## Polar anionic metabolites in gastrocnemius muscle of fed control C57BL/6J mice

Gastrocnemius muscle from fed, PBS-injected 4-month-old male C57BL/6J mice was extracted in aqueous acetonitrile and ultrafiltered. Charged small molecules were measured by capillary electrophoresis-time-of-flight mass spectrometry in negative ion mode, which captures organic acids, sugar phosphates, nucleotides and cofactors.

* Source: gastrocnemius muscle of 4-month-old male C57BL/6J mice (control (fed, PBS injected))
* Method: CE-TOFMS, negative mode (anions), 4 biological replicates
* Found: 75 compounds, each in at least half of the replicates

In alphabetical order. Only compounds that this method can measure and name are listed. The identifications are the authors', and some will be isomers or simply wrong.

* 2-Hydroxyisovaleric acid
* 2-Methylbutyrylglycine
* 2-Oxohexanoic acid
* 3-Hydroxybutyric acid
* 3-Phosphoglyceric acid
* 5-Oxoproline
* 6-Phosphogluconic acid
* Acetyl-CoA
* Adenylosuccinic acid
* ADP
* ADP-glucose
* ADP-ribose
* AMP
* Ascorbic acid
* ATP
* CDP-choline
* Cinnamoylglycine
* Citramalic acid
* Citric acid
* CMP-N-acetylneuraminic acid
* CoA
* CTP
* Dihydroxyacetone phosphate
* FAD
* Fructose 1,6-bisphosphate
* Fructose 6-phosphate
* Fumaric acid
* GDP
* GDP-glucose
* Glucose 1-phosphate
* Glucose 6-phosphate
* Glycerol 3-phosphate
* GMP
* GTP
* Hexanoylglycine
* Hippuric acid
* Hydroxyphenyllactic acid
* IMP
* Indoxyl sulfate
* Isethionic acid
* Isobutyrylglycine
* Lactic acid
* Lauric acid
* Malic acid
* myo-Inositol 1-phosphate
* Myristic acid
* N-Acetylaspartic acid
* N-Acetylaspartylglutamic acid
* N-Acetylglucosamine 1-phosphate
* N-Acetylglucosamine 6-phosphate
* N-Acetylneuraminic acid
* N-Acetyltaurine
* N-Acetylthreonine
* N-Formylphenylalanine
* N-Glycolylneuraminic acid
* NAD+
* NADH
* NADP+
* Nonanoic acid
* Octanoic acid
* Pantothenic acid
* Phosphocreatine
* Phosphoenolpyruvic acid
* Phosphoethanolamine
* PRPP
* Ribulose 5-phosphate
* Succinic acid
* Thiamine pyrophosphate
* Threonic acid
* UDP-glucose
* UDP-glucuronic acid
* UDP-N-acetylgalactosamine
* UMP
* Uric acid
* UTP

The energy-buffering compound phosphocreatine, adenine nucleotides from AMP to ATP, and glycolytic intermediates such as fructose 1,6-bisphosphate, dihydroxyacetone phosphate, 3-phosphoglycerate and phosphoenolpyruvate are all detected, as expected for a largely glycolytic muscle. Redox cofactors NAD+, NADH and NADP+ and TCA cycle acids are also present.